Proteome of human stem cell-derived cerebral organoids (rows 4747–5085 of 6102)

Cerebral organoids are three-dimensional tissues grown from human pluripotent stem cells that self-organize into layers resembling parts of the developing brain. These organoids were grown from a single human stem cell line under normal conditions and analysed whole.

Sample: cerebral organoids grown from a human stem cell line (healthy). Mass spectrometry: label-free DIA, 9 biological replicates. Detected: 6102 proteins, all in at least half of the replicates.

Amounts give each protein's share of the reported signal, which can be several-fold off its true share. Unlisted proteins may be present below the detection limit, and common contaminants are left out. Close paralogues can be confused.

gene	accession	description	share (ppm)	detected_in
MCEE	Q96PE7	Methylmalonyl-CoA epimerase, mitochondrial	5.2	9/9
PRR12	Q9ULL5	Proline-rich protein 12	5.2	9/9
CORO2A	Q92828	Coronin-2A	5.2	8/9
MYO5B	Q9ULV0	Unconventional myosin-Vb	5.2	6/9
GGA3	Q9NZ52	ADP-ribosylation factor-binding protein GGA3	5.2	9/9
CDON	Q4KMG0	Cell adhesion molecule-related/down-regulated by oncogenes	5.2	9/9
RAB24	Q969Q5	Ras-related protein Rab-24	5.2	8/9
XAB2	Q9HCS7	Pre-mRNA-splicing factor SYF1	5.2	9/9
SPINDOC	Q9BUA3	Spindlin interactor and repressor of chromatin-binding protein	5.2	9/9
GCLM	P48507	Glutamate--cysteine ligase regulatory subunit	5.2	8/9
GAD1	Q99259	Glutamate decarboxylase 1	5.2	7/9
EXD2	Q9NVH0	Exonuclease 3'-5' domain-containing protein 2	5.2	9/9
PHF2	O75151	Lysine-specific demethylase PHF2	5.2	8/9
XRN1	Q8IZH2	5'-3' exoribonuclease 1	5.2	8/9
EXOSC1	Q9Y3B2	Exosome complex component CSL4	5.2	9/9
STAU2	Q9NUL3	Double-stranded RNA-binding protein Staufen homolog 2	5.2	8/9
PTTG1IP	P53801	Pituitary tumor-transforming gene 1 protein-interacting protein	5.2	9/9
LAMTOR1	Q6IAA8	Ragulator complex protein LAMTOR1	5.2	9/9
DPP6	P42658	A-type potassium channel modulatory protein DPP6	5.2	9/9
KCTD1	Q719H9	BTB/POZ domain-containing protein KCTD1	5.2	9/9
ARHGAP5	Q13017	Rho GTPase-activating protein 5	5.2	9/9
NDUFB10	O96000	NADH dehydrogenase [ubiquinone] 1 beta subcomplex subunit 10	5.2	9/9
TMEM43	Q9BTV4	Transmembrane protein 43	5.2	9/9
ING4	Q9UNL4	Inhibitor of growth protein 4	5.2	9/9
KIDINS220	Q9ULH0	Kinase D-interacting substrate of 220 kDa	5.2	9/9
FAM76B	Q5HYJ3	Protein FAM76B	5.2	9/9
SLC15A4	Q8N697	Solute carrier family 15 member 4	5.2	8/9
MEX3C	Q5U5Q3	RNA-binding E3 ubiquitin-protein ligase MEX3C	5.2	9/9
TBC1D9B	Q66K14	TBC1 domain family member 9B	5.2	8/9
SNX18	Q96RF0	Sorting nexin-18	5.1	9/9
AGTPBP1	Q9UPW5	Cytosolic carboxypeptidase 1	5.1	6/9
NUP188	Q5SRE5	Nucleoporin NUP188	5.1	9/9
CELSR2	Q9HCU4	Cadherin EGF LAG seven-pass G-type receptor 2	5.1	9/9
SMARCA1	P28370	SWI/SNF-related matrix-associated actin-dependent regulator of chromatin subfamily A member 1	5.1	9/9
BRMS1L	Q5PSV4	Breast cancer metastasis-suppressor 1-like protein	5.1	9/9
GNG5	P63218	Guanine nucleotide-binding protein G(I)/G(S)/G(O) subunit gamma-5	5.1	5/9
PMM1	Q92871	Phosphomannomutase 1	5.1	9/9
JCAD	Q9P266	Junctional cadherin 5-associated protein	5.1	8/9
PRKAB2	O43741	5'-AMP-activated protein kinase subunit beta-2	5.1	5/9
DIS3	Q9Y2L1	Exosome complex exonuclease RRP44	5.1	8/9
GPATCH8	Q9UKJ3	G patch domain-containing protein 8	5.1	9/9
POM121	Q96HA1	Nuclear envelope pore membrane protein POM 121	5.1	8/9
NDUFS7	O75251	NADH dehydrogenase [ubiquinone] iron-sulfur protein 7, mitochondrial	5.1	9/9
COMMD8	Q9NX08	COMM domain-containing protein 8	5.1	8/9
GNB1L	Q9BYB4	Guanine nucleotide-binding protein subunit beta-like protein 1	5.1	5/9
ZNF532	Q9HCE3	Zinc finger protein 532	5.1	7/9
INTS3	Q68E01	Integrator complex subunit 3	5.1	9/9
MVB12A	Q96EY5	Multivesicular body subunit 12A	5.1	6/9
GFOD1	Q9NXC2	Glucose-fructose oxidoreductase domain-containing protein 1	5.1	7/9
INF2	Q27J81	Inverted formin-2	5.1	7/9
TRNT1	Q96Q11	CCA tRNA nucleotidyltransferase 1, mitochondrial	5.1	9/9
STEEP1	Q9H5V9	STING ER exit protein	5.1	9/9
ARFGEF2	Q9Y6D5	Brefeldin A-inhibited guanine nucleotide-exchange protein 2	5.1	8/9
SYMPK	Q92797	Symplekin	5.1	8/9
SEMA5A	Q13591	Semaphorin-5A	5.1	9/9
RUFY1	Q96T51	RUN and FYVE domain-containing protein 1	5.1	9/9
SRFBP1	Q8NEF9	Serum response factor-binding protein 1	5.1	9/9
SYNC	Q9H7C4	Syncoilin	5.1	9/9
PCDHGB6	Q9Y5F9	Protocadherin gamma-B6	5	8/9
FMNL2	Q96PY5	Formin-like protein 2	5	8/9
EEF2K	O00418	Eukaryotic elongation factor 2 kinase	5	8/9
NPC1L1	Q9UHC9	NPC1-like intracellular cholesterol transporter 1	5	6/9
NSMAF	Q92636	Protein FAN	5	9/9
ABRACL	Q9P1F3	Costars family protein ABRACL	5	5/9
WDR89	Q96FK6	WD repeat-containing protein 89	5	8/9
FBLN7	Q53RD9	Fibulin-7	5	7/9
POLR2L	P62875	DNA-directed RNA polymerases I, II, and III subunit RPABC5	5	8/9
PACS2	Q86VP3	Phosphofurin acidic cluster sorting protein 2	5	8/9
GGT5	P36269	Glutathione hydrolase 5 proenzyme	5	5/9
ARHGAP17	Q68EM7	Rho GTPase-activating protein 17	5	8/9
RBM34	P42696	RNA-binding protein 34	5	9/9
HS2ST1	Q7LGA3	Heparan sulfate 2-O-sulfotransferase 1	5	7/9
GTF2E2	P29084	Transcription initiation factor IIE subunit beta	5	9/9
COMMD10	Q9Y6G5	COMM domain-containing protein 10	5	9/9
AKAP17A	Q02040	A-kinase anchor protein 17A	5	9/9
CEACAM7	Q14002	Cell adhesion molecule CEACAM7	5	5/9
TAB3	Q8N5C8	TGF-beta-activated kinase 1 and MAP3K7-binding protein 3	5	9/9
ABCF2	Q9UG63	ATP-binding cassette sub-family F member 2	5	9/9
TWSG1	Q9GZX9	Twisted gastrulation protein homolog 1	4.9	9/9
SMARCD1	Q96GM5	SWI/SNF-related matrix-associated actin-dependent regulator of chromatin subfamily D member 1	4.9	9/9
ERGIC1	Q969X5	Endoplasmic reticulum-Golgi intermediate compartment protein 1	4.9	9/9
EXOC4	Q96A65	Exocyst complex component 4	4.9	8/9
TTC7B	Q86TV6	Tetratricopeptide repeat protein 7B	4.9	9/9
OGFRL1	Q5TC84	Opioid growth factor receptor-like protein 1	4.9	9/9
MAMDC2	Q7Z304	MAM domain-containing protein 2	4.9	6/9
CDC34	P49427	Ubiquitin-conjugating enzyme E2 R1	4.9	9/9
DVL3	Q92997	Segment polarity protein dishevelled homolog DVL-3	4.9	9/9
DDRGK1	Q96HY6	DDRGK domain-containing protein 1	4.9	9/9
ARAP1	Q96P48	Arf-GAP with Rho-GAP domain, ANK repeat and PH domain-containing protein 1	4.9	9/9
ABCC4	O15439	ATP-binding cassette sub-family C member 4	4.9	9/9
SESN1	Q9Y6P5	Sestrin-1	4.9	6/9
SKIC2	Q15477	Superkiller complex protein 2	4.9	8/9
SURF2	Q15527	Surfeit locus protein 2	4.9	9/9
WASHC3	Q9Y3C0	WASH complex subunit 3	4.9	9/9
DLG5	Q8TDM6	Disks large homolog 5	4.9	9/9
PCSK6	P29122	Proprotein convertase subtilisin/kexin type 6	4.9	7/9
RTN4R	Q9BZR6	Reticulon-4 receptor	4.9	8/9
SERINC1	Q9NRX5	Serine incorporator 1	4.9	9/9
RAB9B	Q9NP90	Ras-related protein Rab-9B	4.9	9/9
DECR2	Q9NUI1	Peroxisomal 2,4-dienoyl-CoA reductase [(3E)-enoyl-CoA-producing]	4.9	8/9
CCNK	O75909	Cyclin-K	4.9	7/9
RTL8C/RTL8A	A6ZKI3	Retrotransposon Gag-like protein 8C	4.9	9/9
DOC2B	Q14184	Double C2-like domain-containing protein beta	4.9	6/9
MAP2K6	P52564	Dual specificity mitogen-activated protein kinase kinase 6	4.9	8/9
TCIRG1	Q13488	V-type proton ATPase 116 kDa subunit a 3	4.9	6/9
C11orf96	Q7Z7L8	Uncharacterized protein C11orf96	4.9	8/9
PDK1	Q15118	[Pyruvate dehydrogenase (acetyl-transferring)] kinase isozyme 1, mitochondrial	4.8	7/9
VPS41	P49754	Vacuolar protein sorting-associated protein 41 homolog	4.8	9/9
ANKRD16	Q6P6B7	Ankyrin repeat domain-containing protein 16	4.8	6/9
CNTNAP1	P78357	Contactin-associated protein 1	4.8	9/9
ELP5	Q8TE02	Elongator complex protein 5	4.8	8/9
R3HDM2	Q9Y2K5	R3H domain-containing protein 2	4.8	8/9
SNCAIP	Q9Y6H5	Synphilin-1	4.8	7/9
TNFRSF10B	O14763	Tumor necrosis factor receptor superfamily member 10B	4.8	7/9
DDA1	Q9BW61	DET1- and DDB1-associated protein 1	4.8	9/9
NFIA	Q12857	Nuclear factor 1 A-type	4.8	8/9
IMPACT	Q9P2X3	Protein IMPACT	4.8	9/9
SSR4	P51571	Translocon-associated protein subunit delta	4.8	9/9
OS9	Q13438	Protein OS-9	4.8	7/9
ZFP37	Q9Y6Q3	Zinc finger protein 37 homolog	4.8	9/9
LRFN3	Q9BTN0	Leucine-rich repeat and fibronectin type-III domain-containing protein 3	4.8	8/9
GSDME	O60443	Gasdermin-E	4.8	9/9
PDXDC1	Q6P996	Pyridoxal-dependent decarboxylase domain-containing protein 1	4.8	8/9
RPS27L	Q71UM5	Ribosomal protein eS27-like	4.8	9/9
PDZRN3	Q9UPQ7	E3 ubiquitin-protein ligase PDZRN3	4.8	8/9
TBC1D24	Q9ULP9	TBC1 domain family member 24	4.8	8/9
HECTD3	Q5T447	E3 ubiquitin-protein ligase HECTD3	4.8	9/9
ZC3H7B	Q9UGR2	Zinc finger CCCH domain-containing protein 7B	4.8	9/9
AP3M1	Q9Y2T2	AP-3 complex subunit mu-1	4.8	9/9
CLEC11A	Q9Y240	C-type lectin domain family 11 member A	4.8	7/9
ARL6IP1	Q15041	ADP-ribosylation factor-like protein 6-interacting protein 1	4.8	7/9
PRKCE	Q02156	Protein kinase C epsilon type	4.7	9/9
GDAP2	Q9NXN4	Ganglioside-induced differentiation-associated protein 2	4.7	9/9
PPP1R13B	Q96KQ4	Apoptosis-stimulating of p53 protein 1	4.7	9/9
PKP4	Q99569	Plakophilin-4	4.7	9/9
ODR4	Q5SWX8	Protein odr-4 homolog	4.7	9/9
ARID4B	Q4LE39	AT-rich interactive domain-containing protein 4B	4.7	8/9
CCDC93	Q567U6	Coiled-coil domain-containing protein 93	4.7	9/9
RNF113A	O15541	E3 ubiquitin-protein ligase RNF113A	4.7	9/9
CWF19L1	Q69YN2	CWF19-like protein 1	4.7	9/9
KCTD18	Q6PI47	BTB/POZ domain-containing protein KCTD18	4.7	9/9
PI4K2A	Q9BTU6	Phosphatidylinositol 4-kinase type 2-alpha	4.7	9/9
TPK1	Q9H3S4	Thiamine pyrophosphokinase 1	4.7	7/9
AHDC1	Q5TGY3	Transcription factor Gibbin	4.7	9/9
SETD2	Q9BYW2	Histone-lysine N-methyltransferase SETD2	4.7	8/9
TMT1A	Q9H8H3	Thiol S-methyltransferase TMT1A	4.7	7/9
IVNS1ABP	Q9Y6Y0	Influenza virus NS1A-binding protein	4.7	7/9
HMGXB4	Q9UGU5	HMG domain-containing protein 4	4.7	8/9
RBM15	Q96T37	RNA-binding protein 15	4.7	9/9
SEZ6	Q53EL9	Seizure protein 6 homolog	4.7	9/9
BRPF1	P55201	Peregrin	4.7	9/9
MICAL1	Q8TDZ2	[F-actin]-monooxygenase MICAL1	4.7	9/9
VPS13C	Q709C8	Intermembrane lipid transfer protein VPS13C	4.7	8/9
AK6	Q9Y3D8	Adenylate kinase isoenzyme 6	4.7	9/9
RPTOR	Q8N122	Regulatory-associated protein of mTOR	4.7	6/9
RAB3IL1	Q8TBN0	Guanine nucleotide exchange factor for Rab-3A	4.7	9/9
SETDB1	Q15047	Histone-lysine N-methyltransferase SETDB1	4.7	7/9
ISLR	O14498	Immunoglobulin superfamily containing leucine-rich repeat protein	4.7	8/9
HCK	P08631	Tyrosine-protein kinase HCK	4.7	6/9
CEMIP2	Q9UHN6	Cell surface hyaluronidase CEMIP2	4.6	7/9
SPEN	Q96T58	Msx2-interacting protein	4.6	9/9
CAPN7	Q9Y6W3	Calpain-7	4.6	8/9
ZNF574	Q6ZN55	Zinc finger protein 574	4.6	9/9
ZNF668	Q96K58	Zinc finger protein 668	4.6	9/9
TENM1	Q9UKZ4	Teneurin-1	4.6	8/9
PRKG1	Q13976	cGMP-dependent protein kinase 1	4.6	9/9
CRTC3	Q6UUV7	CREB-regulated transcription coactivator 3	4.6	9/9
MRPS6	P82932	Small ribosomal subunit protein bS6m	4.6	8/9
ANKRD50	Q9ULJ7	Ankyrin repeat domain-containing protein 50	4.6	7/9
STON1	Q9Y6Q2	Stonin-1	4.6	8/9
PHF24	Q9UPV7	PHD finger protein 24	4.6	9/9
ARMC8	Q8IUR7	Armadillo repeat-containing protein 8	4.6	9/9
C1orf174	Q8IYL3	UPF0688 protein C1orf174	4.6	6/9
RSPH9	Q9H1X1	Radial spoke head protein 9 homolog	4.6	9/9
PRUNE1	Q86TP1	Exopolyphosphatase PRUNE1	4.6	9/9
NOL4	O94818	Nucleolar protein 4	4.6	9/9
IQSEC2	Q5JU85	IQ motif and SEC7 domain-containing protein 2	4.6	9/9
C1orf52	Q8N6N3	UPF0690 protein C1orf52	4.6	7/9
SLAIN1	Q8ND83	SLAIN motif-containing protein 1	4.6	8/9
PLS1	Q14651	Plastin-1	4.6	6/9
FIG4	Q92562	Polyphosphoinositide phosphatase	4.6	8/9
AGO3	Q9H9G7	Protein argonaute-3	4.6	7/9
PDS5B	Q9NTI5	Sister chromatid cohesion protein PDS5 homolog B	4.6	9/9
RPL36AL	Q969Q0	Ribosomal protein eL42-like	4.6	7/9
SEMA3B	Q13214	Semaphorin-3B	4.6	6/9
RRP15	Q9Y3B9	RRP15-like protein	4.6	9/9
B3GALT6	Q96L58	Beta-1,3-galactosyltransferase 6	4.6	7/9
MAGED4	Q96JG8	Melanoma-associated antigen D4	4.5	9/9
ATP6V1B1	P15313	V-type proton ATPase subunit B, kidney isoform	4.5	5/9
ITGB8	P26012	Integrin beta-8	4.5	9/9
GATC	O43716	Glutamyl-tRNA(Gln) amidotransferase subunit C, mitochondrial	4.5	9/9
MRPL20	Q9BYC9	Large ribosomal subunit protein bL20m	4.5	8/9
LMOD1	P29536	Leiomodin-1	4.5	9/9
PTPRJ	Q12913	Receptor-type tyrosine-protein phosphatase eta	4.5	8/9
GSE1	Q14687	Genetic suppressor element 1	4.5	9/9
NLGN4X	Q8N0W4	Neuroligin-4, X-linked	4.5	9/9
POP7	O75817	Ribonuclease P protein subunit p20	4.5	6/9
TNS1	Q9HBL0	Tensin-1	4.5	9/9
CLYBL	Q8N0X4	Citramalyl-CoA lyase, mitochondrial	4.5	8/9
ABL1	P00519	Tyrosine-protein kinase ABL1	4.5	8/9
C1R	P00736	Complement C1r subcomponent	4.5	8/9
ECM1	Q16610	Extracellular matrix protein 1	4.5	8/9
RREB1	Q92766	Ras-responsive element-binding protein 1	4.5	7/9
ERMN	Q8TAM6	Ermin	4.5	6/9
GGA2	Q9UJY4	ADP-ribosylation factor-binding protein GGA2	4.5	7/9
TRIO	O75962	Triple functional domain protein	4.5	9/9
HSD17B12	Q53GQ0	Very-long-chain 3-oxoacyl-CoA reductase	4.5	8/9
WASHC5	Q12768	WASH complex subunit 5	4.5	5/9
TANC2	Q9HCD6	Protein TANC2	4.5	9/9
LMTK3	Q96Q04	Serine/threonine-protein kinase LMTK3	4.5	9/9
WNK3	Q9BYP7	Serine/threonine-protein kinase WNK3	4.5	9/9
KPNA5/KPNA6	O15131	Importin subunit alpha-6	4.5	9/9
CUEDC2	Q9H467	CUE domain-containing protein 2	4.4	8/9
ZGPAT	Q8N5A5	Zinc finger CCCH-type with G patch domain-containing protein	4.4	9/9
BBS2	Q9BXC9	BBSome complex member BBS2	4.4	7/9
ATP13A1	Q9HD20	Endoplasmic reticulum transmembrane helix translocase	4.4	9/9
NR2C2AP	Q86WQ0	Nuclear receptor 2C2-associated protein	4.4	8/9
ATG4B	Q9Y4P1	Cysteine protease ATG4B	4.4	9/9
DGCR8	Q8WYQ5	Microprocessor complex subunit DGCR8	4.4	7/9
C1QTNF6	Q9BXI9	Complement C1q tumor necrosis factor-related protein 6	4.4	9/9
TRAPPC2L	Q9UL33	Trafficking protein particle complex subunit 2-like protein	4.4	9/9
ISCA1	Q9BUE6	Iron-sulfur cluster assembly 1 homolog, mitochondrial	4.4	8/9
ZIC5	Q96T25	Zinc finger protein ZIC 5	4.4	6/9
ABCA3	Q99758	Phospholipid-transporting ATPase ABCA3	4.4	9/9
NKAPL/NKAP	Q5M9Q1	NKAP-like protein	4.4	7/9
PAK1IP1	Q9NWT1	p21-activated protein kinase-interacting protein 1	4.4	7/9
PPCS	Q9HAB8	Phosphopantothenate--cysteine ligase	4.4	9/9
IP6K1	Q92551	Inositol hexakisphosphate kinase 1	4.4	8/9
OSBPL11	Q9BXB4	Oxysterol-binding protein-related protein 11	4.4	7/9
MYORG	Q6NSJ0	Myogenesis-regulating glycosidase	4.4	6/9
DSN1	Q9H410	Kinetochore-associated protein DSN1 homolog	4.4	9/9
CDC23	Q9UJX2	Cell division cycle protein 23 homolog	4.4	7/9
GTF3C3	Q9Y5Q9	General transcription factor 3C polypeptide 3	4.4	8/9
PBX2	P40425	Pre-B-cell leukemia transcription factor 2	4.4	9/9
ELAPOR2	A8MWY0	Endosome/lysosome-associated apoptosis and autophagy regulator family member 2	4.4	6/9
CDYL	Q9Y232	Chromodomain Y-like protein	4.4	8/9
ZNF316	A6NFI3	Zinc finger protein 316	4.4	9/9
UCKL1	Q9NWZ5	Uridine-cytidine kinase-like 1	4.4	7/9
HAGHL	Q6PII5	Hydroxyacylglutathione hydrolase-like protein	4.4	9/9
POLD3	Q15054	DNA polymerase delta subunit 3	4.4	9/9
RHOG	P84095	Rho-related GTP-binding protein RhoG	4.4	9/9
TBC1D17	Q9HA65	TBC1 domain family member 17	4.4	7/9
MLF1	P58340	Myeloid leukemia factor 1	4.4	7/9
SP1	P08047	Transcription factor Sp1	4.4	9/9
AFAP1	Q8N556	Actin filament-associated protein 1	4.4	9/9
ATCAY	Q86WG3	Caytaxin	4.4	7/9
STRADA	Q7RTN6	STE20-related kinase adapter protein alpha	4.4	9/9
RAB39B	Q96DA2	Ras-related protein Rab-39B	4.4	8/9
KHK	P50053	Ketohexokinase	4.4	5/9
LZTS2	Q9BRK4	Leucine zipper putative tumor suppressor 2	4.4	8/9
SMPDL3B	Q92485	Acid sphingomyelinase-like phosphodiesterase 3b	4.4	8/9
TNPO2	O14787	Transportin-2	4.4	8/9
SEMA4C	Q9C0C4	Semaphorin-4C	4.4	8/9
CBLB	Q13191	E3 ubiquitin-protein ligase CBL-B	4.4	6/9
EP400	Q96L91	E1A-binding protein p400	4.4	6/9
SKIC3	Q6PGP7	Superkiller complex protein 3	4.4	9/9
UHRF2	Q96PU4	E3 ubiquitin-protein ligase UHRF2	4.4	9/9
WDR74	Q6RFH5	WD repeat-containing protein 74	4.3	9/9
POLR1C	O15160	DNA-directed RNA polymerases I and III subunit RPAC1	4.3	9/9
ANAPC1	Q9H1A4	Anaphase-promoting complex subunit 1	4.3	9/9
FYCO1	Q9BQS8	FYVE and coiled-coil domain-containing protein 1	4.3	5/9
PIH1D1	Q9NWS0	PIH1 domain-containing protein 1	4.3	9/9
UCK1	Q9HA47	Uridine-cytidine kinase 1	4.3	9/9
KCNAB1	Q14722	Voltage-gated potassium channel subunit beta-1	4.3	8/9
PHKB	Q93100	Phosphorylase b kinase regulatory subunit beta	4.3	8/9
CD151	P48509	CD151 antigen	4.3	5/9
CLCN7	P51798	H(+)/Cl(-) exchange transporter 7	4.3	8/9
TIMM9	Q9Y5J7	Mitochondrial import inner membrane translocase subunit Tim9	4.3	9/9
CCDC88C	Q9P219	Protein Daple	4.3	8/9
PTPN12	Q05209	Tyrosine-protein phosphatase non-receptor type 12	4.3	9/9
SH3RF1	Q7Z6J0	E3 ubiquitin-protein ligase SH3RF1	4.3	9/9
SLC16A3	O15427	Monocarboxylate transporter 4	4.3	8/9
NAB2	Q15742	NGFI-A-binding protein 2	4.3	7/9
ACAP2	Q15057	Arf-GAP with coiled-coil, ANK repeat and PH domain-containing protein 2	4.3	8/9
PIK3R2	O00459	Phosphatidylinositol 3-kinase regulatory subunit beta	4.3	9/9
ARHGEF11	O15085	Rho guanine nucleotide exchange factor 11	4.3	9/9
ATAD3B/ATAD3A	Q5T9A4	ATPase family AAA domain-containing protein 3B	4.3	8/9
UBE2L6	O14933	Ubiquitin/ISG15-conjugating enzyme E2 L6	4.3	7/9
FLRT2	O43155	Leucine-rich repeat transmembrane protein FLRT2	4.3	6/9
ABHD4	Q8TB40	(Lyso)-N-acylphosphatidylethanolamine lipase	4.3	7/9
RAPGEF2	Q9Y4G8	Rap guanine nucleotide exchange factor 2	4.3	7/9
LMAN2L	Q9H0V9	VIP36-like protein	4.3	7/9
UNC45A	Q9H3U1	Protein unc-45 homolog A	4.3	8/9
WDR46	O15213	WD repeat-containing protein 46	4.3	7/9
PLXNA4	Q9HCM2	Plexin-A4	4.3	8/9
UBTD2	Q8WUN7	Ubiquitin domain-containing protein 2	4.3	9/9
ZNF592	Q92610	Zinc finger protein 592	4.3	7/9
STK26	Q9P289	Serine/threonine-protein kinase 26	4.3	8/9
POLD2	P49005	DNA polymerase delta subunit 2	4.3	9/9
PPP4R3B/PPP4R3A	Q5MIZ7	Serine/threonine-protein phosphatase 4 regulatory subunit 3B	4.3	8/9
MBLAC2	Q68D91	Acyl-coenzyme A thioesterase MBLAC2	4.3	9/9
DISP2	A7MBM2	Protein dispatched homolog 2	4.3	9/9
PWP2	Q15269	Periodic tryptophan protein 2 homolog	4.3	9/9
NTNG1	Q9Y2I2	Netrin-G1	4.3	7/9
ESM1	Q9NQ30	Endothelial cell-specific molecule 1	4.3	7/9
MARK1	Q9P0L2	Serine/threonine-protein kinase MARK1	4.3	9/9
ENDOD1	O94919	Endonuclease domain-containing 1 protein	4.3	9/9
PTPRB	P23467	Receptor-type tyrosine-protein phosphatase beta	4.2	5/9
FBN3	Q75N90	Fibrillin-3	4.2	7/9
IKBIP	Q70UQ0	Inhibitor of nuclear factor kappa-B kinase-interacting protein	4.2	8/9
BPNT2	Q9NX62	Golgi-resident adenosine 3',5'-bisphosphate 3'-phosphatase	4.2	7/9
MAPK7	Q13164	Mitogen-activated protein kinase 7	4.2	8/9
DCAF1	Q9Y4B6	DDB1- and CUL4-associated factor 1	4.2	9/9
PSMG3	Q9BT73	Proteasome assembly chaperone 3	4.2	9/9
DAD1	P61803	Dolichyl-diphosphooligosaccharide--protein glycosyltransferase subunit DAD1	4.2	7/9
UTP25	Q68CQ4	U3 small nucleolar RNA-associated protein 25 homolog	4.2	9/9
SMURF1	Q9HCE7	E3 ubiquitin-protein ligase SMURF1	4.2	5/9
CNST	Q6PJW8	Consortin	4.2	8/9
WDR43	Q15061	WD repeat-containing protein 43	4.2	7/9
ADAM17	P78536	Disintegrin and metalloproteinase domain-containing protein 17	4.2	9/9
SYT5	O00445	Synaptotagmin-5	4.2	7/9
ORC2	Q13416	Origin recognition complex subunit 2	4.2	9/9
NME5	P56597	Nucleoside diphosphate kinase homolog 5	4.2	7/9
MTNAP1	Q9BSJ5	Mitochondrial nucleoid-associated protein 1	4.2	7/9
CFB	P00751	Complement factor B	4.2	7/9
MORC2	Q9Y6X9	ATPase MORC2	4.2	7/9
SSH2	Q76I76	Protein phosphatase Slingshot homolog 2	4.2	8/9
SFRP2	Q96HF1	Secreted frizzled-related protein 2	4.2	8/9
TANC1	Q9C0D5	Protein TANC1	4.2	7/9
POLR1A	O95602	DNA-directed RNA polymerase I subunit RPA1	4.2	7/9
ROR2	Q01974	Tyrosine-protein kinase transmembrane receptor ROR2	4.2	9/9
ZNF853	P0CG23	Zinc finger protein 853	4.2	6/9
BAALC	Q8WXS3	Brain and acute leukemia cytoplasmic protein	4.2	9/9
ZNF703	Q9H7S9	Zinc finger protein 703	4.2	5/9
MMP15	P51511	Matrix metalloproteinase-15	4.2	8/9
CPXM2	Q8N436	Inactive carboxypeptidase-like protein X2	4.2	6/9
PATJ	Q8NI35	InaD-like protein	4.2	9/9
IBA57	Q5T440	Iron-sulfur cluster assembly factor IBA57, mitochondrial	4.2	7/9
PPIP5K2	O43314	Inositol hexakisphosphate and diphosphoinositol-pentakisphosphate kinase 2	4.2	9/9
ZRSR2	Q15696	U2 small nuclear ribonucleoprotein auxiliary factor 35 kDa subunit-related protein 2	4.2	9/9
LAGE3	Q14657	EKC/KEOPS complex subunit LAGE3	4.2	8/9
QSOX1	O00391	Sulfhydryl oxidase 1	4.2	7/9
KDM5B	Q9UGL1	Lysine-specific demethylase 5B	4.2	6/9
WWC3	Q9ULE0	Protein WWC3	4.2	7/9
HEPACAM	Q14CZ8	Hepatic and glial cell adhesion molecule	4.2	7/9
KSR1	Q8IVT5	Kinase suppressor of Ras 1	4.2	9/9
RMDN3	Q96TC7	Regulator of microtubule dynamics protein 3	4.1	9/9
BAZ1B	Q9UIG0	Tyrosine-protein kinase BAZ1B	4.1	7/9
FAM234A	Q9H0X4	Protein FAM234A	4.1	8/9